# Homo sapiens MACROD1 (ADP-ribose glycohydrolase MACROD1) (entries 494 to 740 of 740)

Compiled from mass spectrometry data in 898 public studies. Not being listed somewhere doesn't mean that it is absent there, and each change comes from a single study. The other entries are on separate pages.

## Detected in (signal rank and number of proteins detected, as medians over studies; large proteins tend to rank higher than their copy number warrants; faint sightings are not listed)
- SK-MEL-28 cells: rank 5700 of 11000 (1 study)
- giant cell tumor of bone cells: rank 4600 of 7000 (1 study)
- valve interstitial cells: rank 4800 of 7600 (1 study)
- K029A cells: rank 4600 of 6600 (1 study)
- HFFF2 cells (Homo sapiens with Human betaherpesvirus 5): rank 4600 of 6800 (1 study)
- pancreatic neuroendocrine neoplasm: rank 4800 of 7000 (1 study)
- hippocampal graft (Homo sapiens with Mus musculus): rank 5100 of 7600 (1 study)
- NCI-H929 cells: rank 5300 of 8500 (1 study)
- urothelial cells (Homo sapiens with BK polyomavirus): rank 5100 of 7500 (1 study)
- osteoblasts: rank 4900 of 7100 (1 study)
- urothelial cells: rank 5200 of 7500 (1 study)
- Flp-In 293 cells: rank 5300 of 7700 (1 study)
- kidney tubular epithelial cells: rank 6000 of 9200 (1 study)

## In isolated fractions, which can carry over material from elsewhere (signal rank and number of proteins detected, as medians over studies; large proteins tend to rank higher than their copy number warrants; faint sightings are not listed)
- skeletal muscle, mitochondria-enriched fraction: rank 180 of 1100 (1 study)
- kidney tubulointerstitium, extracellular matrix-enriched fraction: rank 230 of 1500 (1 study)
- K562 cells, mitochondria: rank 390 of 3100 (1 study)
- glomerulus, extracellular matrix-enriched fraction: rank 250 of 1100 (1 study)
- SH-SY5Y cells, mitochondria: rank 440 of 3000 (1 study)
- HCT116 cells, nucleus: rank 580 of 3700 (2 studies, 520 to 650)
- HEK293T cells, mitochondria: rank 580 of 2800 (3 studies, 410 to 640)
- KG-1a cells, SMA-resistant membranes: rank 570 of 2700 (1 study)
- MDA-MB-231 cells, membranes: rank 750 of 4300 (1 study)
- MDS-L cells, nucleus: rank 600 of 2400 (1 study)
- HEK293 cells, mitochondria: rank 660 of 2900 (7 studies, 240 to 840)
- brain, sarkosyl-insoluble fraction: rank 720 of 2500 (1 study)
- U2OS cells, mitochondria-enriched membranes: rank 940 of 3900 (1 study)
- LAPC-4 cells, extracellular vesicles: rank 1200 of 5600 (1 study)
- liver, low-speed pellet: rank 1000 of 3600 (1 study)
- HEK293 cells, nucleoplasm: rank 1100 of 4000 (1 study)
- U2OS cells, mitochondrial membranes: rank 1100 of 3600 (1 study)
- IMR-90 cells, insoluble fraction: rank 1900 of 7300 (1 study)
- glioblastoma cells, mitochondria-associated membranes: rank 2100 of 7500 (1 study)

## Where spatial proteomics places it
- mitochondrion (UniProt gives nucleus): Flp-In 293 cells, MRC-5 cells, fibroblasts, U2OS cells, liver, HEK293 cells, SGBS adipocytes, THP-1 cells
- mitochondrial matrix (UniProt gives nucleus): HCC827 cells, NCI-H322 cells, U251 cells

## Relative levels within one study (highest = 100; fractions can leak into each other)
- HCC1419 cells 100, T47D cells 77, MCF7 cells 62, HCC1143 cells 39, down to SUM149PT cells 30
- hepatocytes 100, liver sinusoidal endothelial cells 16, hepatic stellate cells 9, Kupffer cells 8
- HT-29 cells 100, RKO cells 34, induced pluripotent stem cells 14
- KG-1a cells 100, HL-60 cells 92, ME-1 cells 79, PLB-985 cells 49, down to Mono-Mac-6 cells 1
- A375 cells 100, RPMI-7951 cells 61, SK-MEL-1 cells 43, G-361 cells 28, down to SK-MEL-3 cells 1
- ALL-PO cells 100, LC4-1 cells 80, NALL-1 cells 75, HAL-01 cells 72, down to HPB-ALL cells 31
- TT cells 100, SU.86.86 cells 61, COR-L24 cells 48, KYSE-270 cells 22
- Jurkat cells 100, HEK293T cells 44, SK-N-AS cells 23, CAL-33 cells 10
- stromal vascular fraction 100, white adipose tissue 73
- HCT116 cells 100, HEK293T cells 62, U2OS cells 33, RPE1 cells 27
- HepG2 cells 100, SNU-387 cells 65, HuH-1 cells 46, PH5CH hepatocytes 40, down to Huh7 cells 10
- MCF7 cells 100, BLM cells 94, K562 cells 88, NCI-H1975 cells 73, down to NCI-H2030 cells 13
- MIA PaCa-2 cells 100, AsPC-1 cells 93, PANC-1 cells 38, HPAC cells 23, down to Panc 10.05 cells 5
- MCF7 cells 100, LNCaP cells 71, RKO cells 55, Jurkat cells 44, down to A549 cells 6
- HepG2 cells 100, SNU-387 cells 65, HuH-1 cells 46, PH5CH-LTm cells 40, down to Huh7 cells 10
- GIN31 cells 100, GIN28 cells 72, GIN8 cells 59, astrocytes 46
- KURAMOCHI cells 100, OVSAHO cells 98, ES-2 cells 64, NIH:OVCAR-3 cells 27, down to CaOV3 cells 15
- fractions of neural stem cells: cytosol 100, whole 85, nucleus 40
- MOLM-16 cells 100, NOMO-1 cells 49, K562 cells 40
- fractions of MDA-MB-231 cells: motile vesicles 100, blebbisomes 43, small extracellular vesicles 15, large extracellular vesicles 7

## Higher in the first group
- 22Rv1 prostate cancer cells vs benign RWPE-1 cells, both in MEM — human 22Rv1 prostate cancer cells vs human RWPE-1 benign prostate epithelial cells — 1.6-fold (n=3)
- dBET6-resistant vs parental — human A1847 ovarian cancer cells — 1.9-fold (n=4)
- thalidomide-degrader-resistant vs parental — human A1847 ovarian cancer cells — 2.1-fold (n=4)
- MDM2 knockout vs non-targeting control, both infected with SARS-CoV-2 — human A549 lung adenocarcinoma cells expressing ACE2 and H2B-mRFP, infected with SARS-CoV-2 — 2.7-fold (n=4)
- dexamethasone (1 µM, 48 h) vs untreated — human A549 lung adenocarcinoma cells — 2.8-fold (n=4)
- influenza A virus infection (18 h) vs mock — human A549 cells — 1.7-fold (n=3)
- EBV infection (4 days) vs uninfected — primary B cells isolated from human peripheral blood and cultured — 1.9-fold (n=3)
- EBV infection (7 days) vs uninfected — primary B cells isolated from human peripheral blood and cultured — 1.7-fold (n=3)
- 100 µM paraquat (24 h) vs untreated — primary human brain microvascular endothelial cells expanded in culture — 1.9-fold (n=3)
- 3D culture vs 2D culture — human C3A hepatocellular carcinoma cells — 2.6-fold (n=3)
- day 120 vs day 0 of differentiation — human cerebral organoids derived from stem cells — 1.3-fold (n=4)
- cortical organoids (IDMA medium) vs undifferentiated iPSCs — 10-week cortical organoids differentiated from human induced pluripotent stem cells vs human induced pluripotent stem cells (UCLiOO017-A-1 line) — 9.6-fold (n=3)
- cortical organoids (BrainPhys medium) vs undifferentiated iPSCs — 10-week cortical organoids differentiated from human induced pluripotent stem cells vs human induced pluripotent stem cells (UCLiOO017-A-1 line) — 11-fold (n=3)
- Torin vs DMSO — cultured human cells (FamC set) — 1.4-fold (n=4)
- conversion into adipocyte-like cells vs non-converted fibroblasts — normal human dermal fibroblasts cultured in vitro — 4-fold (n=6)
- 14 days of differentiation (PBS) vs undifferentiated — human neural stem cells differentiated in culture for 14 days vs human neural stem cells in culture — 1.8-fold (n=3)
- 30 days of differentiation vs undifferentiated stem cells — human neocortex-derived neuroepithelial stem cell cultures — 2.9-fold (n=3)
- 60 days of differentiation vs undifferentiated stem cells — human neocortex-derived neuroepithelial stem cell cultures — 4.5-fold (n=3)
- 90 days of differentiation vs undifferentiated stem cells — human neocortex-derived neuroepithelial stem cell cultures — 6.6-fold (n=3)
- 120 days of differentiation vs undifferentiated stem cells — human neocortex-derived neuroepithelial stem cell cultures — 4-fold (n=2)
- rosiglitazone vs solvent control — adipocytes differentiated in culture from stromal vascular fraction cells of human subcutaneous adipose tissue — 3.2-fold (n=7)
- embryoid bodies vs iPSCs — embryoid bodies differentiated from human hi12 iPSCs vs human hi12 induced pluripotent stem cells — 2.5-fold (n=3)
- embryoid body differentiation vs undifferentiated stem cells — embryoid bodies differentiated from human H9 embryonic stem cells vs human H9 embryonic stem cells — 1.7-fold (n=3)
- doxycycline-induced EWSR1-FLI1 knockdown vs untreated — human EW-1 Ewing sarcoma cells with doxycycline-inducible EWSR1-FLI1 shRNA — 1.7-fold (n=3)
- STIL vs FOXJ1-negative epithelium — laser-microdissected epithelial cells from human fallopian tube lesions and high-grade serous carcinoma — 1.7-fold (n=8)
- gefitinib-resistant HCC827/GR vs parental HCC827 — human HCC827 lung adenocarcinoma cells — 2.4-fold (n=3)
- MRPS27 knockout vs wild type — human HEK293 cells — 2.6-fold (n=4)
- MRPS31 knockout vs wild type — human HEK293 cells — 2.8-fold (n=4)
- SDHA knockout vs control — human HEK293 cells — 1.6-fold (n=3)
- hypoxia (1% O2, 1 week) vs normoxia (21% O2) — human HEK293 wild-type cells — 1.8-fold (n=3)
- DMAC1 knockout vs wild type — human HEK293T cells — 1.8-fold (n=3)
- NDUFA8 knockout vs wild type — human HEK293T cells — 1.5-fold (n=3)
- NDUFAF4 knockout vs wild type — human HEK293T cells — 1.5-fold (n=3)
- NDUFB3 knockout vs wild type — human HEK293T cells — 1.5-fold (n=3)
- ATP5PD knockout vs wild type — human HEK293T cells — 1.5-fold (n=3)
- fludarabine-resistant vs sensitive cells, both with DMSO — human HG-3 chronic lymphocytic leukaemia cells, fludarabine-resistance model 3 (doubling exposure) — 1.7-fold (n=4)
- narciclasine (24 h) vs DMSO — human HMC3 microglial cells — 1.6-fold (n=3)
- Torin2 (24 h) vs DMSO — human HMC3 microglial cells — 1.7-fold (n=3)
- PHD2 and GSTP1 double knockout vs control — human HT29 colorectal cancer cells — 1.8-fold (n=3)
- day 7 vs day 0 of differentiation — human imBMEP-A immortalized bone marrow erythroid progenitor cells — 2.7-fold (n=8)
- PHLDA1 silencing vs control shRNA — human IMR-32 neuroblastoma cells stably transduced with shRNA lentivirus — 1.9-fold (n=5)
- serum starvation (0.01% FBS, 1 day) vs complete medium — proliferative early-passage human IMR90 lung fibroblasts — 2.3-fold (n=3)
- induced hepatocytes vs iPSCs, both control — induced hepatocytes differentiated from human iPSCs in culture vs human induced pluripotent stem cells — 8.8-fold (n=5)
- Ngn2-induced neurons (18 days) vs hiPSCs — human hiPSC-derived Ngn2-induced neurons vs human hiPSCs — 7.8-fold (n=2)
- day 2 vs day 0 of neuronal differentiation — H9 human embryonic stem cells differentiating into induced neurons by NGN2 induction — 1.4-fold (n=2)
- day 4 vs day 0 of neuronal differentiation — H9 human embryonic stem cells differentiating into induced neurons by NGN2 induction — 1.8-fold (n=2)
- day 6 vs day 0 of neuronal differentiation — H9 human embryonic stem cells differentiating into induced neurons by NGN2 induction — 2-fold (n=2)
- day 8 vs day 0 of neuronal differentiation — H9 human embryonic stem cells differentiating into induced neurons by NGN2 induction — 2-fold (n=2); this study has 2 more such comparisons
- day 21 vs day 15 of differentiation — human iPSC-derived NGN2-induced glial-free excitatory neurons (igNeurons) differentiated from iPSCs — 1.7-fold (n=3)
- day 7 of neuronal induction vs undifferentiated iPSCs — human iPSC-derived cells carrying doxycycline-inducible NGN2, cultured feeder-free — 11-fold (n=3)
- day 14 of neuronal induction vs undifferentiated iPSCs — human iPSC-derived cells carrying doxycycline-inducible NGN2, cultured feeder-free — 16-fold (n=3)
- day 60 vs day 5 of maturation, wild type — human iPSC-derived cardiomyocytes — 5.2-fold (n=3)
- day 60 vs day 5 of maturation, cTnC D65A mutant — human iPSC-derived cardiomyocytes — 3.7-fold (n=3)
- day 17 of differentiation vs day 0 — human induced pluripotent stem cells differentiated into keratinocytes in culture — 2-fold (n=5)
- day 3 of neuronal differentiation vs undifferentiated iPSCs — human KOLF2.1J iPSCs differentiated into neurons in culture — 2.1-fold (n=5)
- day 7 of neuronal differentiation vs undifferentiated iPSCs — human KOLF2.1J iPSCs differentiated into neurons in culture — 3.7-fold (n=5)
- day 10 of neuronal differentiation vs undifferentiated iPSCs — human KOLF2.1J iPSCs differentiated into neurons in culture — 6.9-fold (n=5)
- day 14 of neuronal differentiation vs undifferentiated iPSCs — human KOLF2.1J iPSCs differentiated into neurons in culture — 9.3-fold (n=5); this study has 2 more such comparisons
- day 5 vs day 3 of doxycycline-induced NGN3 differentiation — human NGN3-inducible iPSC-derived neurons (NGN3m line) differentiated in culture — 1.6-fold (n=3)
- day 11 of differentiation vs day 0 iPSCs — human Ff-I01 iPSCs differentiated into hepatocyte-like cells in 2D culture — 2.1-fold (n=3)
- day 13 of differentiation vs day 0 iPSCs — human Ff-I01 iPSCs differentiated into hepatocyte-like cells in 2D culture — 2.2-fold (n=3)
- day 17 of differentiation vs day 0 iPSCs — human Ff-I01 iPSCs differentiated into hepatocyte-like cells in 2D culture — 2.8-fold (n=2)
- day 21 of differentiation vs day 0 iPSCs — human Ff-I01 iPSCs differentiated into hepatocyte-like cells in 2D culture — 1.9-fold (n=3)
- erdafitinib-resistant vs parental — human JMSU1 bladder cancer cells — 1.6-fold (n=3)
- chronic BRAF-inhibitor resistant vs parental, both DMSO-treated — human K029A melanoma cells — 1.3-fold (n=3)
- PMA vs untreated, in SNORD127-inactivated cells — human K562 cells with SNORD127 gene inactivated — 2.7-fold (n=3)
- PMA vs untreated, in SNORD98-inactivated cells — human K562 cells with SNORD98 gene inactivated — 1.8-fold (n=4)
- PMA vs untreated, in SNORD91A-inactivated cells — human K562 cells with SNORD91A gene inactivated — 1.9-fold (n=4)
- imatinib-resistant ImR vs parental K562, both drug-free — human K562 chronic myeloid leukemia cells and their imatinib-resistant derivative ImR — 1.7-fold (n=4)
- differentiation day 1 (24 h) vs proliferating myoblasts (day -1) — immortalized human KM155C25 skeletal muscle satellite cells — 1.4-fold (n=3)
- differentiation day 2 (48 h) vs proliferating myoblasts (day -1) — immortalized human KM155C25 skeletal muscle satellite cells — 2.1-fold (n=3)
- differentiation day 3 (72 h) vs proliferating myoblasts (day -1) — immortalized human KM155C25 skeletal muscle satellite cells — 2.9-fold (n=3)
- differentiation day 4 (96 h) vs proliferating myoblasts (day -1) — immortalized human KM155C25 skeletal muscle satellite cells — 4-fold (n=3)
- bicalutamide-resistant vs parental — human LNCaP prostate cancer cells grown in 2D culture — 2.6-fold (n=3)
- bicalutamide-resistant vs parental — human LNCaP prostate cancer cells grown as 3D organoids in matrix — 1.7-fold (n=4)
- CD44 siRNA knockdown vs control — human MDA-MB-231 breast cancer cells — 1.4-fold (n=3)
- crenolanib plus HPI-1 combination vs DMSO control — human MOLM-14 acute myeloid leukemia cells — 1.4-fold (n=3)
- day 10 vs day 1 of differentiation, without IGF1 — primary human myotubes differentiated in culture from skeletal muscle myoblasts in serum-free medium — 1.5-fold (n=4)
- day 10 vs day 1 of differentiation, with IGF1 — primary human myotubes differentiated in culture from skeletal muscle myoblasts in serum-free medium — 1.6-fold (n=4)
- ALAS1 sgRNA vs scrambled sgRNA, 6 days after doxycycline — human OCI-AML3 acute myeloid leukemia cells with doxycycline-induced sgRNA expression — 1.6-fold (n=4)
- EZH2 inhibitor vs DMSO — human OCI-Ly18 diffuse large B cell lymphoma cells — 2.2-fold (n=4)
- DOT1L inhibitor plus EZH2 inhibitor vs DMSO — human OCI-Ly18 diffuse large B cell lymphoma cells — 2.5-fold (n=4)
- EZH2 inhibitor vs DMSO — human OCI-Ly8 diffuse large B cell lymphoma cells — 1.7-fold (n=4)
- DOT1L inhibitor plus EZH2 inhibitor vs DMSO — human OCI-Ly8 diffuse large B cell lymphoma cells — 1.9-fold (n=4)
- RMC-7977 (168 h) vs DMSO — human PANC-1 pancreatic cancer cells — 1.8-fold (n=3)
- sotorasib plus JWJ-01-306 vs sotorasib alone (5 days) — human pancreatic ductal adenocarcinoma cells — 2.4-fold (n=3)
- day 59 duct-like organoids vs day 13 pancreatic progenitors — pancreatic cells differentiated in vitro from human embryonic stem cell line HUES8 — 1.4-fold (n=3)
- 5 uM brequinar (24 h) vs DMSO — human PaTu-8988T pancreatic cancer cells — 1.5-fold (n=3)
- PC3 prostate cancer cells vs benign RWPE-1 cells, both in MEM — human PC3 prostate cancer cells vs human RWPE-1 benign prostate epithelial cells — 1.9-fold (n=3)
- compound T (48 h) vs DMSO — human PC3 cells — 1.7-fold (n=3)
- castration-resistant LNCaP-AI vs hormone-naive LNCaP tumours — orthotopic tumours from human LNCaP prostate cancer cells grown in the prostate of male nude mice — 4-fold (n=3)
- day 18 vs day 0 of neuronal induction, 2D culture — human ReNcell neural stem cells differentiated into neurons — 2.2-fold (n=2)
- day 18 vs day 0 of neuronal induction, 3D culture — human ReNcell neural stem cells differentiated into neurons — 1.3-fold (n=2)
- KSFM vs MEM culture medium in RWPE-1 cells — human RWPE-1 benign prostate epithelial cells — 1.5-fold (n=3)
- retinoic acid in 10% FBS for 6 days vs undifferentiated — human SH-SY5Y neuroblastoma cells — 1.7-fold (n=3)
- retinoic acid then retinoic acid plus TPA in 10% FBS for 6 days vs undifferentiated — human SH-SY5Y neuroblastoma cells — 1.5-fold (n=3)
- differentiation for 10 days vs undifferentiated, wild type — human SH-SY5Y neuroblastoma cells — 1.8-fold (n=3)
- 3D culture vs 2D culture — human SK-HEP-1 hepatocellular carcinoma cells — 1.5-fold (n=4)
- EZH2 inhibitor vs DMSO — human SU-DHL-6 diffuse large B cell lymphoma cells — 1.6-fold (n=4)
- DOT1L inhibitor plus EZH2 inhibitor vs DMSO — human SU-DHL-6 diffuse large B cell lymphoma cells — 1.7-fold (n=4)
- acidic pH 6.4 vs pH 7.4, both in hypoxia — human SW1222 colorectal cancer cells — 1.7-fold (n=3)
- SW620 vs SW480 cells — human SW620 colorectal adenocarcinoma cells vs human SW480 colorectal adenocarcinoma cells — 2-fold (n=3)

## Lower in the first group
- CR-1-31-B (10 nM, 36 h) vs DMSO — human A375 melanoma cells — 1.6-fold (n=4)
- CR-1-31-B (10 nM, 36 h) vs DMSO — BRAF-inhibitor-resistant human A375R melanoma cells selected with PLX4032 — 1.5-fold (n=4)
- BRAF-inhibitor-resistant A375R vs parental A375, both DMSO-treated — BRAF-inhibitor-resistant human A375R melanoma cells selected with PLX4032 vs human A375 melanoma cells — 1.8-fold (n=4)
- osteogenic induction for 14 days vs growth medium (day 0), mock control cells — human ASC/TERT1 adipose-derived mesenchymal stem cells carrying an empty vector — 2.5-fold (n=3)
- SARS-CoV-2 infection vs mock, both vehicle-treated — primary normal human bronchial epithelial cells (NHBE) grown in culture — quantified only in mock vehicle (n=6)
- hESC-macrophage engraftment vs no macrophages, day 3 — engineered cardiac microtissues from human embryonic stem cell-derived cardiomyocytes and fibroblasts — 2-fold (n=7)
- hESC-macrophage engraftment vs no macrophages, day 14 — engineered cardiac microtissues from human embryonic stem cell-derived cardiomyocytes and fibroblasts — 1.7-fold (n=9)
- toxic epidermal necrolysis vs healthy skin — pan-cytokeratin-positive keratinocytes laser-microdissected from FFPE skin biopsies of people — 1.6-fold (n=5)
- USP18 knockout vs wild type, both treated with IFN — human HAP1 cells — 1.5-fold (n=3)
- BRG1 knockout after 8 months vs early time point — human HCT116 colorectal cancer cells — 1.7-fold (n=2)
- CSC-enriched spheroids in serum-free 3D culture vs adherent parental cells in serum-containing medium — human HCT116 colorectal cancer cells — quantified only in parental adherent (n=3)
- AAV5 triple transfection (72 h) vs mock transfection — human FreeStyle 293-F (HEK293) suspension cells — 1.7-fold (n=3)
- L444P GCase overexpression vs empty vector — human Flp-In T-REx HEK293 cells inducibly expressing V5-FLAG-tagged GCase or empty vector — 1.3-fold (n=2)
- COX6B1 knockout vs wild type — human HEK293 cells — 1.7-fold (n=3)
- ATPAF1, ATPAF2 and FMC1 triple knockout vs wild type — mitoplasts from human HEK293 cells — 1.6-fold (n=2)
- chronic heat stress 39 °C for 4 days vs 37 °C, Hsp90α knockout — human HEK293T cells — 1.6-fold (n=3)
- 14 days on 2D polystyrene vs day 0 — CD34-positive hematopoietic stem cells from mobilized peripheral blood of healthy donors, expanded in vitro — 2.6-fold (n=4)
- elesclomol with CuCl2 vs vehicle (DMSO) — human HT-1080 fibrosarcoma cells — 1.7-fold (n=3)
- iPSC 201B7 vs parental dermal fibroblasts — human induced pluripotent stem cells 201B7 vs human dermal fibroblasts HDF1388 in culture — 1.5-fold (n=3)
- aneurysm tissue without thrombus vs control aorta — infrarenal abdominal aorta tissue from human adults — 4.3-fold (n=5)
- lesional vs non-lesional skin of psoriasis patients — laser-microdissected inner epidermis (excluding stratum corneum) of human skin biopsies — 2.3-fold (n=8)
- lesional psoriasis skin vs healthy control skin — laser-microdissected inner epidermis (excluding stratum corneum) of human skin biopsies — 2.3-fold (n=8)
- passage 0 vs day 17 of differentiation — human induced pluripotent stem cells differentiated into keratinocytes in culture — 2.4-fold (n=5)
- day 1 vs day 0 of doxycycline-induced NGN3 differentiation — human NGN3-inducible iPSC-derived neurons (NGN3m line) differentiated in culture — 1.5-fold (n=3)
- MYLIP knockdown vs non-targeting control — lysosomes isolated by Lyso-IP from human K562 CRISPRi cells (total lysosomal extract) — 1.6-fold (n=3)
- ATP6V1E1 knockdown vs non-targeting control — lysosomes isolated by Lyso-IP from human K562 CRISPRi cells (total lysosomal extract) — 1.3-fold (n=3)
- hepatocellular carcinoma tumor vs adjacent non-tumor tissue — liver tissue from patients with hepatocellular carcinoma — 2.8-fold (n=124)
- hepatocellular carcinoma tumor vs matched adjacent non-tumor tissue — liver tissue of hepatocellular carcinoma patients — 3.1-fold (n=8)
- hepatocellular carcinoma tumor vs adjacent non-tumorous liver — immune cell-depleted cell pellets (tumor, hepatocyte and stromal cells) from liver tissue of patients with hepatocellular carcinoma — 2-fold (n=29)
- severe alcohol-related hepatitis vs healthy liver — RIPA-soluble protein fraction of human liver tissue — 2.1-fold (n=11)
- 10 nM R1881 vs ethanol vehicle — human LNCaP cells grown in charcoal-stripped serum medium — 1.9-fold (n=3)
- lung tumor vs normal tumor-adjacent tissue — lung tissue of non-small cell lung cancer patients — 1.6-fold (n=25)
- FGF2 (24 h) vs control — human MCF-7 breast cancer cells — 1.5-fold (n=3)
- tamoxifen-resistant (TAMR) cells with 4-hydroxytamoxifen vs parental cells in normal medium — human MCF7 breast cancer cells — 1.6-fold (n=3)
- palbociclib (7 days) vs DMSO, in serum-containing medium — human MDA-MB-231 breast cancer cells — 1.9-fold (n=2)
- palbociclib (7 days) vs DMSO, serum-free medium for the last 24 h — human MDA-MB-231 breast cancer cells — 1.7-fold (n=3)
- actinomycin D (18 h) vs untreated — human MDA-MB-231 breast cancer cells — 1.6-fold (n=5)
- CX-5461 (18 h) vs untreated — human MDA-MB-231 breast cancer cells — 2-fold (n=5)
- BMH-21 (18 h) vs untreated — human MDA-MB-231 breast cancer cells — 2-fold (n=5)
- TR-57 (150 nM, 48 h) vs DMSO vehicle — human MDA-MB-231 triple-negative breast cancer cells — 2.5-fold (n=11)
- Plasmax vs DMEM culture medium — human MDA-MB-231BR breast cancer cells — quantified only in DMEM (n=3)
- acinar cell carcinoma vs normal — formalin-fixed paraffin-embedded pancreas tissue from people — 2.7-fold (n=9)
- pancreatoblastoma vs normal — formalin-fixed paraffin-embedded pancreas tissue from people — 5.9-fold (n=9)
- pancreatic ductal adenocarcinoma vs normal — formalin-fixed paraffin-embedded pancreas tissue from people — 3-fold (n=9)
- sotorasib (5 days) vs DMSO — human pancreatic ductal adenocarcinoma cells — 2.8-fold (n=3)
- signet ring carcinoma cells vs non-cancerous epithelial cells — laser-microdissected cells from formalin-fixed prostate tissue of a patient with signet ring cell carcinoma — 2.7-fold (n=3)
- JNJ-64619178 plus indisulam (96 h) vs DMSO — human PSN1 pancreatic cancer cells — 1.9-fold (n=8)
- 48 h after enzymatic dissociation vs undissociated monolayer — human induced pluripotent stem cell-derived retinal pigment epithelium monolayers — 1.3-fold (n=3)
- CDS2 knockout vs control sgRNA — human SK-MEL-2 melanoma cells — 1.9-fold (n=4)
- MZ1-resistant vs parental — human SUM159 breast cancer cells — 1.9-fold (n=4)
- temozolomide for 21 days vs untreated — human U251 glioblastoma cells under continuous temozolomide treatment — 1.8-fold (n=5)
- olaparib vs DMSO, both ARH3 knockout with 90 min H2O2 — chromatin fraction of human U2OS ARH3 knockout cells — 2.3-fold (n=4)
- oscillatory shear stress vs static — human umbilical vein endothelial cells (HUVEC) cultured under flow or static conditions — 1.7-fold (n=4)
- TBXT-inhibiting DARPin D4 vs control DARPin E3_5, both with non-targeting sgRNA — human UM-Chor1 chordoma cells expressing Cas9 — 1.8-fold (n=3)
- TBXT-inhibiting DARPin D4 vs control DARPin E3_5, both with IGFBP3 knockout — human UM-Chor1 chordoma cells expressing Cas9 — 2.2-fold (n=3)

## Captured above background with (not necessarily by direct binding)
- 3xFLAG-AMBRA1 pull-down vs 3xFLAG alone, both with pevonedistat — anti-FLAG pull-downs from human BT-12 atypical teratoid rhabdoid tumor cells — quantified only in BT12 AMBRA1 inhibitor (n=5)
- GTPBP8-BirA* vs mitochondrial targeting sequence-BirA* control — streptavidin pull-downs of biotinylated proteins from mitochondria of human HEK293 Flp-In T-REx cells expressing BirA* fusions — 3.5-fold (n=3)
- GTPBP8 S124A-BirA* vs mitochondrial targeting sequence-BirA* control — streptavidin pull-downs of biotinylated proteins from mitochondria of human HEK293 Flp-In T-REx cells expressing BirA* fusions — 3.3-fold (n=3)
- MTS-APEX2 labelling pull-down vs negative control — streptavidin pull-downs of biotin-labelled proteins from human HEK293 cells expressing mitochondrial matrix-targeted APEX2 — 8.9-fold (n=3)
- anti-SSBP1 antibody vs control IgG — antibody-guided proximity-labeling pull-downs from human HEK293T cells — 9.1-fold (n=3)
- anti-TOMM20 antibody vs control IgG — antibody-guided proximity-labeling pull-downs from human HEK293T cells — 6-fold (n=3)
- nucleosome pull-down vs empty beads — streptavidin-bead pull-downs from human HEK293T cell lysate — quantified only in nucleosome (n=3)
- chromatosome (unmodified H1.2) pull-down vs empty beads — streptavidin-bead pull-downs from human HEK293T cell lysate — quantified only in chromatosome unmodified (n=3)
- AFG3L2-His pull-down vs cells without His-tagged bait — anti-His pull-downs from human HEK293T Flp-In T-REx cells after DSP cross-linking and digitonin lysis — 2.6-fold (n=4)
- AFG3L2 E408Q-His pull-down vs cells without His-tagged bait — anti-His pull-downs from human HEK293T Flp-In T-REx cells after DSP cross-linking and digitonin lysis — 3.5-fold (n=4)

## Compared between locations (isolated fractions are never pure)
- late vs early endosomes, infected without amphotericin B — Homo sapiens A549 cells — 7.6-fold higher (n=3)
- density fraction 7 (mitochondria-enriched EVs) vs fraction 4 (endo-lysosomal-enriched EVs) — extracellular vesicles isolated by density gradient from postmortem brain tissue of individuals with Alzheimer's disease — 5.3-fold higher (n=8)
- density fraction 8 vs fraction 1 — extracellular vesicles isolated by density gradient from postmortem brain tissue of individuals with Alzheimer's disease — 11-fold higher (n=5)
- membrane/organelle fraction vs cytosol, resting cells — Homo sapiens CD4+ T cells — 4-fold higher (n=3)
- HBMEC/ciB vs hCMEC/D3 plasma membrane — Homo sapiens plasma membrane — 1.6-fold lower (n=3)
- nuclear fraction vs cytoplasmic fraction — Homo sapiens HEK293F cells — 4.2-fold lower (n=4)
- hepatic stellate cells vs hepatocytes — Homo sapiens — 10-fold lower (n=3)
- HepG2 cells vs PH5CH hepatocytes — Homo sapiens — 2.5-fold higher (n=3)
- HLE cells vs PH5CH hepatocytes — Homo sapiens — 2.5-fold lower (n=3)
- HT-29 cells vs iPSCs — Homo sapiens — 7.3-fold higher (n=3)
- KURAMOCHI vs NIHOVCAR3 cells — Homo sapiens — 3.7-fold higher (n=6)
- KURAMOCHI vs CAOV3 cells — Homo sapiens — 6.7-fold higher (n=6)
- left atrium vs left ventricle — human heart tissue biopsies from patients undergoing mitral valve surgery — 2.4-fold lower (n=3)
- liver sinusoidal endothelial cells vs hepatocytes — Homo sapiens — 6.3-fold lower (n=3)
- MCF-7 vs HEK293 cells — Homo sapiens — 29-fold higher (n=3)
- MoVes vs small EVs — extracellular vesicles from human MDA-MB-231 breast cancer cells — 6.9-fold higher (n=3)
- nucleus vs whole cell input — human neural stem cells — 2.1-fold lower (n=4)
- nucleus vs cytosol — human neural stem cells — 2.5-fold lower (n=4)
- ductal organoids vs exocrine tissue — Homo sapiens — 4.3-fold lower (n=2)
- islets vs exocrine tissue, non-pregnant — Homo sapiens — 1.8-fold lower (n=6)
- PC3 vs 22RV1 cells, both vehicle controls in full medium — Homo sapiens — 2.3-fold lower (n=2)
- SCC-25 cells vs HSC-6 cells — Homo sapiens — quantified only in SCC-25 (n=3)
- fibroblast-like synoviocytes vs mesenchymal stromal cells — Homo sapiens — 2.1-fold higher (n=5)

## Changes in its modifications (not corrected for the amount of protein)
- K148 acetylation (Q9BQ69): HDAC2 knockout with catalytically inactive HDAC2 vs wild type — human HAP1 cells — 1.8-fold higher (n=3)
- K206 acetylation (Q9BQ69): HDAC3 knockout with catalytically inactive HDAC3 vs wild type — human HAP1 cells — 1.5-fold lower (n=3)
- K206 acetylation (Q9BQ69): KANSL2 knockout vs wild type — human JJN3 multiple myeloma cells — 1.4-fold lower (n=4)